Title: Os07g0575100 – Os07g0575100 protein in Oryza sativa [Q6ZL37]

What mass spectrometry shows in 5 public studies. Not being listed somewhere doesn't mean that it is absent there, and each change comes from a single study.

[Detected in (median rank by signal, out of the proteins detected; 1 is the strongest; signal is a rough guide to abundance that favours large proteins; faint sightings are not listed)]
* seedling	no. 680 of 4200 (1 study)
* leaf	no. 1000 of 8200 (2 studies, 560 to 1500)
* shoot (Oryza sativa with Rhizoctonia solani)	no. 870 of 4300 (1 study)
* shoot	no. 940 of 4300 (1 study)
* cultured cells	no. 930 of 1900 (1 study)

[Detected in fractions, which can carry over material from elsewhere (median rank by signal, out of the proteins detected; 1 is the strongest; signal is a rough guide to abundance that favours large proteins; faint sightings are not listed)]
* shoot, extracellular vesicles (Oryza sativa with Rhizoctonia solani)	no. 670 of 3300 (1 study)
* shoot, extracellular vesicles	no. 730 of 3900 (1 study)